**Sus scrofa TMED1, Transmembrane emp24 domain-containing protein 1 [A0A287BCX9]**

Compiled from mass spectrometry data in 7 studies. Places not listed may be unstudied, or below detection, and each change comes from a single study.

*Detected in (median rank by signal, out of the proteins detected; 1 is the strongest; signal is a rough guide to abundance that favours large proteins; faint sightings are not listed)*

granulosa cells; no. 1400 of 3700 (2 studies, 870 to 1900)
endometrium; no. 3000 of 5100 (1 study)
anterior pituitary cells; no. 3600 of 6400 (1 study)
pancreatic ductal organoids; no. 4200 of 8300 (1 study)
lung; no. 4100 of 6100 (1 study)
pituitary gland; no. 4400 of 6400 (1 study)